Mouse liver polar metabolites at ZT19 after daytime versus nighttime restricted feeding (HILIC negative mode)

Male C57BL/6 mice had food only during the light phase (ZT0-12) or only during the dark phase (ZT12-24) for three weeks, and livers were collected at ZT19, in the middle of the dark phase. Night-fed mice are eating at this time, whereas day-fed mice have been without food for about seven hours. The study examines how feeding time shapes metabolites of the hexosamine biosynthetic pathway, the source of UDP-GlcNAc for protein O-GlcNAcylation.

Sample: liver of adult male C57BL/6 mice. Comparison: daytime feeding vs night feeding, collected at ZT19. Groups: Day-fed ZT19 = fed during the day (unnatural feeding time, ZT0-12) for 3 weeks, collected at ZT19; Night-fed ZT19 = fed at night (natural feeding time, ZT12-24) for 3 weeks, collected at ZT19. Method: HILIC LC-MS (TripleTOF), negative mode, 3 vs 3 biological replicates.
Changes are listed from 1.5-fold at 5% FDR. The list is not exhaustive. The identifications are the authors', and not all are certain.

Of 53 compounds tested, 3 were higher and none lower in “Day-fed ZT19” than in “Night-fed ZT19”.

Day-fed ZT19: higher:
compound,factor,same direction in,q
UDP-galactose,8.5-fold,3/3,0.01
Erythronolactone,5.8-fold,3/3,0.03
2'-Deoxyuridine,2.6-fold,3/3,0.03

UDP-galactose, a nucleotide sugar made from UDP-glucose, is markedly higher in the day-fed livers. It is joined by erythronolactone and 2'-deoxyuridine.